Proteins of human embryonic stem cell-derived microglia grown in culture (1 to 225 of 7228)

Microglia are the resident macrophages of the brain. Human embryonic stem cells were differentiated into microglia-like cells and kept in culture, then whole-cell lysates were analysed by label-free mass spectrometry. The same study compared these cultured cells with microglia isolated directly from human brain and with stem cell-derived microglia engrafted into mouse brain, to see how culture alters the microglial proteome.

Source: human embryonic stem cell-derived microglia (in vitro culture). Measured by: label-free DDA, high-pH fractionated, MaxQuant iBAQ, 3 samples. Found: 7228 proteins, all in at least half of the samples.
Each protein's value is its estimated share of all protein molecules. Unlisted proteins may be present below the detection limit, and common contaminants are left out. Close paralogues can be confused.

| rank | gene | description | share (ppm) |
| --- | --- | --- | --- |
| 1 | ACTB | Actin, cytoplasmic 1 | 35000 |
| 2 | H4C1 | Histone H4 | 23000 |
| 3 | H2BC9 | Histone H2B type 1-H | 15000 |
| 4 | VIM | Vimentin | 14000 |
| 5 | H3-3A | Histone H3.3 | 11000 |
| 6 | CFL1 | Cofilin-1 | 10000 |
| 7 | H2AC6/H2AC25/H2AC4 | Histone H2A type 1-C | 10000 |
| 8 | GAPDH | Glyceraldehyde-3-phosphate dehydrogenase | 9200 |
| 9 | RPS27A | Ubiquitin-ribosomal protein eS31 fusion protein | 9100 |
| 10 | PFN1 | Profilin-1 | 8900 |
| 11 | CTSD | Cathepsin D | 8400 |
| 12 | GSN | Gelsolin | 8400 |
| 13 | LGALS1 | Galectin-1 | 7700 |
| 14 | EEF1A1/EEF1A1P5 | Elongation factor 1-alpha 1 | 7700 |
| 15 | ENO1 | Alpha-enolase | 7600 |
| 16 | PPIA | Peptidyl-prolyl cis-trans isomerase A | 7500 |
| 17 | CSTB | Cystatin-B | 7500 |
| 18 | PRDX1 | Peroxiredoxin-1 | 7400 |
| 19 | FABP5 | Fatty acid-binding protein 5 | 7400 |
| 20 | CAPG | Macrophage-capping protein | 7000 |
| 21 | ANXA2/ANXA2P2 | Annexin A2 | 6900 |
| 22 | PKM | Pyruvate kinase PKM | 6600 |
| 23 | CTSB | Cathepsin B | 6500 |
| 24 | TUBA1B | Tubulin alpha-1B chain | 6400 |
| 25 | TMSB4X | Thymosin beta-4 | 5300 |
| 26 | ALDOA | Fructose-bisphosphate aldolase A | 4900 |
| 27 | S100A4 | Protein S100-A4 | 4600 |
| 28 | SOD2 | Superoxide dismutase [Mn], mitochondrial | 4400 |
| 29 | TUBB4B | Tubulin beta-4B chain | 4400 |
| 30 | H1-4 | Histone H1.4 | 4100 |
| 31 | LCP1 | Plastin-2 | 3700 |
| 32 | TPM3 | Tropomyosin alpha-3 chain | 3700 |
| 33 | TPI1 | Triosephosphate isomerase | 3700 |
| 34 | FKBP1A | Peptidyl-prolyl cis-trans isomerase FKBP1A | 3500 |
| 35 | FTL | Ferritin light chain | 3500 |
| 36 | APOE | Apolipoprotein E | 3500 |
| 37 | CALR | Calreticulin | 3300 |
| 38 | ANXA5 | Annexin A5 | 3300 |
| 39 | PGK1 | Phosphoglycerate kinase 1 | 3200 |
| 40 | YWHAZ | 14-3-3 protein zeta/delta | 3200 |
| 41 | HSPA8 | Heat shock cognate 71 kDa protein | 3200 |
| 42 | SLC25A6 | ADP/ATP translocase 3 | 3000 |
| 43 | GSTO1 | Glutathione S-transferase omega-1 | 3000 |
| 44 | CTSZ | Cathepsin Z | 3000 |
| 45 | LDHA | L-lactate dehydrogenase A chain | 2900 |
| 46 | LDHB | L-lactate dehydrogenase B chain | 2900 |
| 47 | MSN | Moesin | 2800 |
| 48 | PTMA | Prothymosin alpha | 2800 |
| 49 | HSP90AA1 | Heat shock protein HSP 90-alpha | 2800 |
| 50 | ATP5F1A | ATP synthase F(1) complex subunit alpha, mitochondrial | 2700 |
| 51 | COTL1 | Coactosin-like protein | 2700 |
| 52 | LASP1 | LIM and SH3 domain protein 1 | 2700 |
| 53 | ATP5F1B | ATP synthase F(1) complex subunit beta, mitochondrial | 2600 |
| 54 | VDAC1 | Non-selective voltage-gated ion channel VDAC1 | 2500 |
| 55 | GSTP1 | Glutathione S-transferase P | 2500 |
| 56 | PGAM1 | Phosphoglycerate mutase 1 | 2500 |
| 57 | SH3BGRL3 | SH3 domain-binding glutamic acid-rich-like protein 3 | 2500 |
| 58 | ARPC1B | Actin-related protein 2/3 complex subunit 1B | 2500 |
| 59 | GM2A | Ganglioside GM2 activator | 2400 |
| 60 | HSPA5 | Endoplasmic reticulum chaperone BiP | 2300 |
| 61 | LGALS3 | Galectin-3 | 2300 |
| 62 | ANXA1 | Annexin A1 | 2300 |
| 63 | ACTC1 | Actin, alpha cardiac muscle 1 | 2300 |
| 64 | EIF5A/EIF5AL1 | Eukaryotic translation initiation factor 5A-1 | 2200 |
| 65 | HNRNPA2B1 | Heterogeneous nuclear ribonucleoproteins A2/B1 | 2200 |
| 66 | PEBP1 | Phosphatidylethanolamine-binding protein 1 | 2200 |
| 67 | CAP1 | Adenylyl cyclase-associated protein 1 | 2200 |
| 68 | HSPD1 | 60 kDa heat shock protein, mitochondrial | 2200 |
| 69 | CORO1A | Coronin-1A | 2100 |
| 70 | NPM1 | Nucleophosmin | 2100 |
| 71 | TKT | Transketolase | 2100 |
| 72 | RPL38 | Large ribosomal subunit protein eL38 | 2000 |
| 73 | HSP90B1 | Endoplasmin | 2000 |
| 74 | ARHGDIA | Rho GDP-dissociation inhibitor 1 | 2000 |
| 75 | RPL18 | Large ribosomal subunit protein eL18 | 2000 |
| 76 | RPL7A | Large ribosomal subunit protein eL8 | 2000 |
| 77 | RPL27 | Large ribosomal subunit protein eL27 | 1900 |
| 78 | FABP3 | Fatty acid-binding protein, heart | 1900 |
| 79 | MDH2 | Malate dehydrogenase, mitochondrial | 1900 |
| 80 | VAT1 | Synaptic vesicle membrane protein VAT-1 homolog | 1900 |
| 81 | TXN | Thioredoxin | 1900 |
| 82 | ACTR3 | Actin-related protein 3 | 1900 |
| 83 | CLIC1 | Chloride intracellular channel protein 1 | 1900 |
| 84 | RAB7A | Ras-related protein Rab-7a | 1900 |
| 85 | GNAI2 | Guanine nucleotide-binding protein G(i) subunit alpha-2 | 1900 |
| 86 | RPS14 | Small ribosomal subunit protein uS11 | 1800 |
| 87 | RPS17 | Small ribosomal subunit protein eS17 | 1800 |
| 88 | HSPB1 | Heat shock protein beta-1 | 1800 |
| 89 | RPL22 | Large ribosomal subunit protein eL22 | 1800 |
| 90 | RAP1A | Ras-related protein Rap-1A | 1800 |
| 91 | RPL23A | Large ribosomal subunit protein uL23 | 1800 |
| 92 | CAPZA1 | F-actin-capping protein subunit alpha-1 | 1800 |
| 93 | RAC1/RAC3 | Ras-related C3 botulinum toxin substrate 1 | 1800 |
| 94 | IDH1 | Isocitrate dehydrogenase [NADP] cytoplasmic | 1800 |
| 95 | PPIB | Peptidyl-prolyl cis-trans isomerase B | 1700 |
| 96 | ARPC4 | Actin-related protein 2/3 complex subunit 4 | 1700 |
| 97 | CTSC | Dipeptidyl peptidase 1 | 1700 |
| 98 | RAN | GTP-binding nuclear protein Ran | 1700 |
| 99 | RPS9 | Small ribosomal subunit protein uS4 | 1700 |
| 100 | RPL7 | Large ribosomal subunit protein uL30 | 1600 |
| 101 | PRDX3 | Thioredoxin-dependent peroxide reductase, mitochondrial | 1600 |
| 102 | RPS8 | Small ribosomal subunit protein eS8 | 1600 |
| 103 | GDI2 | Rab GDP dissociation inhibitor beta | 1600 |
| 104 | RPS16 | Small ribosomal subunit protein uS9 | 1600 |
| 105 | LAP3 | Cytosol aminopeptidase | 1600 |
| 106 | FTH1 | Ferritin heavy chain | 1600 |
| 107 | RPS18 | Small ribosomal subunit protein uS13 | 1600 |
| 108 | PDIA3 | Protein disulfide-isomerase A3 | 1600 |
| 109 | WDR1 | WD repeat-containing protein 1 | 1600 |
| 110 | RPS3 | Small ribosomal subunit protein uS3 | 1600 |
| 111 | DBI | Acyl-CoA-binding protein | 1600 |
| 112 | ARHGDIB | Rho GDP-dissociation inhibitor 2 | 1600 |
| 113 | MDH1 | Malate dehydrogenase, cytoplasmic | 1600 |
| 114 | ACTR2 | Actin-related protein 2 | 1600 |
| 115 | IL1RN | Interleukin-1 receptor antagonist protein | 1600 |
| 116 | RPL30 | Large ribosomal subunit protein eL30 | 1500 |
| 117 | RPLP0/RPLP0P6 | Large ribosomal subunit protein uL10 | 1500 |
| 118 | HMGB1/HMGB1P1 | High mobility group protein B1 | 1500 |
| 119 | YWHAE | 14-3-3 protein epsilon | 1500 |
| 120 | CORO1C | Coronin-1C | 1400 |
| 121 | FAU | Ubiquitin-like FUBI-ribosomal protein eS30 fusion protein | 1400 |
| 122 | AKR1B1 | Aldo-keto reductase family 1 member B1 | 1400 |
| 123 | NPC2 | NPC intracellular cholesterol transporter 2 | 1400 |
| 124 | RPL4 | Large ribosomal subunit protein uL4 | 1400 |
| 125 | PARK7 | Parkinson disease protein 7 | 1400 |
| 126 | RPS23 | Small ribosomal subunit protein uS12 | 1400 |
| 127 | RAB1B/RAB1C | Ras-related protein Rab-1B | 1400 |
| 128 | RPS20 | Small ribosomal subunit protein uS10 | 1400 |
| 129 | ARF3/ARF1 | ADP-ribosylation factor 3 | 1400 |
| 130 | EEF2 | Elongation factor 2 | 1400 |
| 131 | FLNA | Filamin-A | 1400 |
| 132 | RHOA | Transforming protein RhoA | 1400 |
| 133 | CD9 | CD9 antigen | 1400 |
| 134 | S100A11 | Protein S100-A11 | 1300 |
| 135 | SQOR | Sulfide:quinone oxidoreductase, mitochondrial | 1300 |
| 136 | FSCN1 | Fascin | 1300 |
| 137 | TPM4 | Tropomyosin alpha-4 chain | 1300 |
| 138 | PRDX6 | Peroxiredoxin-6 | 1300 |
| 139 | GPX1 | Glutathione peroxidase 1 | 1300 |
| 140 | RPS4X | Small ribosomal subunit protein eS4, X isoform | 1300 |
| 141 | PGD | 6-phosphogluconate dehydrogenase, decarboxylating | 1300 |
| 142 | LPL | Lipoprotein lipase | 1300 |
| 143 | SUMO2 | Small ubiquitin-related modifier 2 | 1300 |
| 144 | RPS28 | Small ribosomal subunit protein eS28 | 1300 |
| 145 | TUBB | Tubulin beta chain | 1200 |
| 146 | HSP90AB1 | Heat shock protein HSP 90-beta | 1200 |
| 147 | FERMT3 | Fermitin family homolog 3 | 1200 |
| 148 | RPS11 | Small ribosomal subunit protein uS17 | 1200 |
| 149 | H1-5 | Histone H1.5 | 1200 |
| 150 | EIF4A1 | Eukaryotic initiation factor 4A-I | 1200 |
| 151 | GNB4 | Guanine nucleotide-binding protein subunit beta-4 | 1200 |
| 152 | H2BC17 | Histone H2B type 1-O | 1200 |
| 153 | CAPZB | F-actin-capping protein subunit beta | 1200 |
| 154 | NME2 | Nucleoside diphosphate kinase B | 1200 |
| 155 | RPL34 | Large ribosomal subunit protein eL34 | 1200 |
| 156 | SPP1 | Osteopontin | 1200 |
| 157 | RPL6 | Large ribosomal subunit protein eL6 | 1200 |
| 158 | RPL35A | Large ribosomal subunit protein eL33 | 1100 |
| 159 | RAB5C | Ras-related protein Rab-5C | 1100 |
| 160 | TYMP | Thymidine phosphorylase | 1100 |
| 161 | RPL12 | Large ribosomal subunit protein uL11 | 1100 |
| 162 | SLC25A3 | Solute carrier family 25 member 3 | 1100 |
| 163 | KCTD12 | BTB/POZ domain-containing protein KCTD12 | 1100 |
| 164 | RPL21 | Large ribosomal subunit protein eL21 | 1100 |
| 165 | MYH9 | Myosin-9 | 1100 |
| 166 | RPL11 | Large ribosomal subunit protein uL5 | 1100 |
| 167 | RAC2 | Ras-related C3 botulinum toxin substrate 2 | 1100 |
| 168 | HSPE1 | 10 kDa heat shock protein, mitochondrial | 1100 |
| 169 | RPL35 | Large ribosomal subunit protein uL29 | 1100 |
| 170 | RPL19 | Large ribosomal subunit protein eL19 | 1100 |
| 171 | RPLP2 | Large ribosomal subunit protein P2 | 1100 |
| 172 | LMNA | Prelamin-A/C | 1100 |
| 173 | RPS6 | Small ribosomal subunit protein eS6 | 1100 |
| 174 | ATP5MG | ATP synthase F(0) complex subunit g, mitochondrial | 1100 |
| 175 | VDAC2 | Non-selective voltage-gated ion channel VDAC2 | 1100 |
| 176 | HEXB | Beta-hexosaminidase subunit beta | 1100 |
| 177 | ATP6V1G1 | V-type proton ATPase subunit G 1 | 1100 |
| 178 | CNDP2 | Cytosolic non-specific dipeptidase | 1100 |
| 179 | RPL23 | Large ribosomal subunit protein uL14 | 1100 |
| 180 | F13A1 | Coagulation factor XIII A chain | 1100 |
| 181 | VCP | Transitional endoplasmic reticulum ATPase | 1000 |
| 182 | RPL8 | Large ribosomal subunit protein uL2 | 1000 |
| 183 | GPI | Glucose-6-phosphate isomerase | 1000 |
| 184 | CYBA | Cytochrome b-245 light chain | 1000 |
| 185 | UBE2L3/UBE2L5 | Ubiquitin-conjugating enzyme E2 L3 | 1000 |
| 186 | RPL31 | Large ribosomal subunit protein eL31 | 1000 |
| 187 | RACK1 | Small ribosomal subunit protein RACK1 | 1000 |
| 188 | RPS19 | Small ribosomal subunit protein eS19 | 1000 |
| 189 | YWHAB | 14-3-3 protein beta/alpha | 1000 |
| 190 | RPL27A | Large ribosomal subunit protein uL15 | 1000 |
| 191 | AKR1A1 | Aldo-keto reductase family 1 member A1 | 1000 |
| 192 | ARPC2 | Actin-related protein 2/3 complex subunit 2 | 1000 |
| 193 | CORO1B | Coronin-1B | 1000 |
| 194 | RPS26/RPS26P11 | Small ribosomal subunit protein eS26 | 1000 |
| 195 | ACTN4 | Alpha-actinin-4 | 1000 |
| 196 | RPS5 | Small ribosomal subunit protein uS7 | 1000 |
| 197 | RPL3 | Large ribosomal subunit protein uL3 | 1000 |
| 198 | RPL14 | Large ribosomal subunit protein eL14 | 990 |
| 199 | RPS2 | Small ribosomal subunit protein uS5 | 990 |
| 200 | HSD17B4 | Peroxisomal multifunctional enzyme type 2 | 990 |
| 201 | RPL26 | Large ribosomal subunit protein uL24 | 980 |
| 202 | ARPC5 | Actin-related protein 2/3 complex subunit 5 | 970 |
| 203 | PRDX2 | Peroxiredoxin-2 | 970 |
| 204 | RPL37A | Large ribosomal subunit protein eL43 | 960 |
| 205 | RPL28 | Large ribosomal subunit protein eL28 | 950 |
| 206 | NCEH1 | Neutral cholesterol ester hydrolase 1 | 950 |
| 207 | HNRNPK | Heterogeneous nuclear ribonucleoprotein K | 940 |
| 208 | RPSA | Small ribosomal subunit protein uS2 | 940 |
| 209 | SOD1 | Superoxide dismutase [Cu-Zn] | 930 |
| 210 | ATP6V1B2 | V-type proton ATPase subunit B, brain isoform | 930 |
| 211 | CYCS | Cytochrome c | 930 |
| 212 | MACROH2A1 | Core histone macro-H2A.1 | 930 |
| 213 | CLTA | Clathrin light chain A | 920 |
| 214 | TWF2 | Twinfilin-2 | 920 |
| 215 | CLTC | Clathrin heavy chain 1 | 900 |
| 216 | SNRPD1 | Small nuclear ribonucleoprotein Sm D1 | 900 |
| 217 | RPS25 | Small ribosomal subunit protein eS25 | 900 |
| 218 | RPL13 | Large ribosomal subunit protein eL13 | 900 |
| 219 | TPT1 | Translationally-controlled tumor protein | 900 |
| 220 | RPS15A | Small ribosomal subunit protein uS8 | 900 |
| 221 | CTSS | Cathepsin S | 890 |
| 222 | ARL8A | ADP-ribosylation factor-like protein 8A | 890 |
| 223 | RPL10 | Large ribosomal subunit protein uL16 | 880 |
| 224 | MT-ATP6 | ATP synthase F(0) complex subunit a | 880 |
| 225 | NACA | Nascent polypeptide-associated complex subunit alpha | 880 |

Values are each protein's share of the total protein signal in the sample, not absolute amounts. Besides actin, histones and glycolytic enzymes, the most abundant proteins include lysosomal proteases such as cathepsins D, B and Z, consistent with a phagocytic cell. Actin-remodelling proteins typical of motile myeloid cells, including cofilin-1, profilin-1, gelsolin, macrophage-capping protein and plastin-2, also rank high, as do apolipoprotein E and fatty acid-binding protein 5.